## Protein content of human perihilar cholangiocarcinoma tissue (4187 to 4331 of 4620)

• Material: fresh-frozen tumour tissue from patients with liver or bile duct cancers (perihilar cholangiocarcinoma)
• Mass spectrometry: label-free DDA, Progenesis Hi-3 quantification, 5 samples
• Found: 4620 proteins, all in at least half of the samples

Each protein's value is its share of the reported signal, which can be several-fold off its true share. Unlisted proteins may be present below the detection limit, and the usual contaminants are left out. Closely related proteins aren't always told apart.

gene,description,share (ppm)
FRYL,Protein furry homolog-like,1.6
SERPINA6,Corticosteroid-binding globulin,1.6
RPAP3,RNA polymerase II-associated protein 3,1.6
CDK1,Cyclin-dependent kinase 1,1.6
HYCC1,Hyccin,1.6
RFC1,Replication factor C subunit 1,1.6
RENBP,N-acylglucosamine 2-epimerase,1.6
CNOT11,CCR4-NOT transcription complex subunit 11,1.6
TFIP11,Tuftelin-interacting protein 11,1.6
TMEM143,Transmembrane protein 143,1.6
TEFM,"Transcription elongation factor, mitochondrial",1.6
CROT,Peroxisomal carnitine O-octanoyltransferase,1.6
NCK2,Cytoplasmic protein NCK2,1.6
DDX20,Probable ATP-dependent RNA helicase DDX20,1.6
MVK,Mevalonate kinase,1.6
CR1,Complement receptor type 1,1.6
NELFE,Negative elongation factor E,1.6
SAMD9,Sterile alpha motif domain-containing protein 9,1.6
OGA,Protein O-GlcNAcase,1.5
PPCS,Phosphopantothenate--cysteine ligase,1.5
RAB3GAP1,Rab3 GTPase-activating protein catalytic subunit,1.5
MCM4,DNA replication licensing factor MCM4,1.5
UTP20,Small subunit processome component 20 homolog,1.5
PAK1,Serine/threonine-protein kinase PAK 1,1.5
PPP1R10,Serine/threonine-protein phosphatase 1 regulatory subunit 10,1.5
HECTD1,E3 ubiquitin-protein ligase HECTD1,1.5
CALHM6,Calcium homeostasis modulator protein 6,1.5
PANX1,Pannexin-1,1.5
STAU2,Double-stranded RNA-binding protein Staufen homolog 2,1.5
ABCF3,ATP-binding cassette sub-family F member 3,1.5
CC2D1A,Coiled-coil and C2 domain-containing protein 1A,1.5
CBR4,3-oxoacyl-[acyl-carrier-protein] reductase,1.5
NPC1L1,NPC1-like intracellular cholesterol transporter 1,1.5
STX11,Syntaxin-11,1.5
SYNE3,Nesprin-3,1.5
HEATR5B,HEAT repeat-containing protein 5B,1.5
LAS1L,Ribosomal biogenesis protein LAS1L,1.5
DPP9,Dipeptidyl peptidase 9,1.5
SEZ6L2,Seizure 6-like protein 2,1.5
PLA2G4C,Cytosolic phospholipase A2 gamma,1.5
SLC22A9,Organic anion transporter 7,1.5
ITSN2,Intersectin-2,1.5
TRIP12,E3 ubiquitin-protein ligase TRIP12,1.5
PARP14,Protein mono-ADP-ribosyltransferase PARP14,1.5
GLDC,"Glycine dehydrogenase (decarboxylating), mitochondrial",1.5
MGAM,Maltase-glucoamylase,1.5
CCDC134,Coiled-coil domain-containing protein 134,1.5
DOCK9,Dedicator of cytokinesis protein 9,1.5
NMD3,60S ribosomal export protein NMD3,1.5
CSNK1G3,Casein kinase I isoform gamma-3,1.5
ARHGAP45,Rho GTPase-activating protein 45,1.4
LILRB2,Leukocyte immunoglobulin-like receptor subfamily B member 2,1.4
EPHA3,Ephrin type-A receptor 3,1.4
GNPTAB,N-acetylglucosamine-1-phosphotransferase subunits alpha/beta,1.4
TRIM72,Tripartite motif-containing protein 72,1.4
SLC9A9,Sodium/hydrogen exchanger 9,1.4
AASS,"Alpha-aminoadipic semialdehyde synthase, mitochondrial",1.4
SUPT6H,Transcription elongation factor SPT6,1.4
LRRC8E,Volume-regulated anion channel subunit LRRC8E,1.4
RAB37,Ras-related protein Rab-37,1.4
GCLC,Glutamate--cysteine ligase catalytic subunit,1.4
CCNK,Cyclin-K,1.4
DMD,Dystrophin,1.4
IAH1,Isoamyl acetate-hydrolyzing esterase 1 homolog,1.4
RNASE2,Non-secretory ribonuclease,1.4
ATP7A,Copper-transporting ATPase 1,1.4
STX17,Syntaxin-17,1.4
MANEA,"Glycoprotein endo-alpha-1,2-mannosidase",1.4
NBEAL2,Neurobeachin-like protein 2,1.4
ABCC9,ATP-binding cassette sub-family C member 9,1.3
GTF2H4,General transcription factor IIH subunit 4,1.3
DYM,Dymeclin,1.3
DHX36,ATP-dependent DNA/RNA helicase DHX36,1.3
SUGP2,SURP and G-patch domain-containing protein 2,1.3
NASP,Nuclear autoantigenic sperm protein,1.3
FGD4,"FYVE, RhoGEF and PH domain-containing protein 4",1.3
SCYL2,SCY1-like protein 2,1.3
ARHGEF6,Rho guanine nucleotide exchange factor 6,1.3
AGMO,Alkylglycerol monooxygenase,1.3
POGLUT2,Protein O-glucosyltransferase 2,1.3
PUM2,Pumilio homolog 2,1.3
IL1RN,Interleukin-1 receptor antagonist protein,1.3
PEG10,Retrotransposon-derived protein PEG10,1.3
UNC119B,Protein unc-119 homolog B,1.3
ADAM8,Disintegrin and metalloproteinase domain-containing protein 8,1.3
SIPA1,Signal-induced proliferation-associated protein 1,1.3
PAPLN,Papilin,1.3
XPC,DNA repair protein complementing XP-C cells,1.3
NAT8,N-acetyltransferase 8,1.3
PRG4,Proteoglycan 4,1.3
AAR2,Protein AAR2 homolog,1.2
ITGB3,Integrin beta-3,1.2
GYPA,Glycophorin-A,1.2
CLC,Galectin-10,1.2
STARD3,StAR-related lipid transfer protein 3,1.2
PPFIBP2,Liprin-beta-2,1.2
EXOC6,Exocyst complex component 6,1.2
ATP7B,Copper-transporting ATPase 2,1.2
MRS2,"Magnesium transporter MRS2 homolog, mitochondrial",1.2
RPP40,Ribonuclease P protein subunit p40,1.2
MMRN2,Multimerin-2,1.2
CYP4X1,Cytochrome P450 4X1,1.2
ZNF326,DBIRD complex subunit ZNF326,1.2
PHKA2,"Phosphorylase b kinase regulatory subunit alpha, liver isoform",1.2
ANGPTL3,Angiopoietin-related protein 3,1.2
LDHD,"Probable D-lactate dehydrogenase, mitochondrial",1.2
TMEM51,Transmembrane protein 51,1.2
FXYD2,Sodium/potassium-transporting ATPase subunit gamma,1.2
PHKB,Phosphorylase b kinase regulatory subunit beta,1.2
IL16,Pro-interleukin-16,1.2
CGN,Cingulin,1.2
SMARCA2,SWI/SNF-related matrix-associated actin-dependent regulator of chromatin subfamily A member 2,1.2
TRMT1L,tRNA (guanine(27)-N(2))-dimethyltransferase,1.1
MYO18A,Unconventional myosin-XVIIIa,1.1
CARM1,Histone-arginine methyltransferase CARM1,1.1
CHAMP1,Chromosome alignment-maintaining phosphoprotein 1,1.1
NIP7,60S ribosome subunit biogenesis protein NIP7 homolog,1.1
C11orf54,Ester hydrolase C11orf54,1.1
PIGG,"GPI ethanolamine phosphate transferase 2, catalytic subunit",1.1
BNIP2,BCL2/adenovirus E1B 19 kDa protein-interacting protein 2,1.1
UQCC4,Ubiquinol-cytochrome c reductase complex assembly factor 4,1.1
RELL1,RELT-like protein 1,1.1
DDR1,Epithelial discoidin domain-containing receptor 1,1.1
LARS2,"Leucine--tRNA ligase, mitochondrial",1.1
FAM169A,Soluble lamin-associated protein of 75 kDa,1.1
CYP4F22,Ultra-long-chain fatty acid omega-hydroxylase,1.1
PAK1IP1,p21-activated protein kinase-interacting protein 1,1.1
HOMER3,Homer protein homolog 3,1.1
DIDO1,Death-inducer obliterator 1,1.1
UHRF1,E3 ubiquitin-protein ligase UHRF1,1.1
DDX60L,Probable ATP-dependent RNA helicase DDX60-like,1.1
ELAPOR1,Endosome/lysosome-associated apoptosis and autophagy regulator 1,1.1
FGFR3,Fibroblast growth factor receptor 3,1.1
REG4,Regenerating islet-derived protein 4,1.1
SCD,Stearoyl-CoA desaturase,1.1
AARS2,"Alanine--tRNA ligase, mitochondrial",1.1
PNPLA4,Patatin-like phospholipase domain-containing protein 4,1.1
NUFIP2,FMR1-interacting protein NUFIP2,1
MAP7,Ensconsin,1
TMEM260,Protein O-mannosyl-transferase TMEM260,1
DMAC2L,"ATP synthase subunit s, mitochondrial",1
VPS37A,Vacuolar protein sorting-associated protein 37A,1
ADGRA2,Adhesion G protein-coupled receptor A2,1
SEC14L2,SEC14-like protein 2,1
TRIM56,E3 ubiquitin-protein ligase TRIM56,1